Title: cspA-2 – Cold shock protein CspA, Pseudomonas putida

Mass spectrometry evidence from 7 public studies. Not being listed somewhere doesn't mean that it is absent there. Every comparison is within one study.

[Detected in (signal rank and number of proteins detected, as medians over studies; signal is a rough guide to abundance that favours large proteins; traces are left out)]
  cultured cells [rank 96 of 1800 (7 studies, 34 to 220)]

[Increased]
  gacA deletion vs parent strain [engineered Pseudomonas putida KT2440 strain 2162 cells]: 1.6x (n=4)

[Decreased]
  glucose with acetate vs glucose alone [Pseudomonas putida KT2440 wild-type strain cultures]: 2.4x (n=3)
  48 h vs 8 h in tubes [Pseudomonas putida KT2440 engineered strain 2595]: 1.6x (n=3)
  acetate-evolved clone vs parental strain, both grown in 100 mM acetate [genome-reduced Pseudomonas putida KT2440 SEM1.4 cells grown on acetate minimal medium]: 2.1x (n=4)
  gacA E197K and fabB L77P double mutant vs parental strain, both grown in 100 mM acetate [genome-reduced Pseudomonas putida KT2440 SEM1.4 cells grown on acetate minimal medium]: 2x (n=4)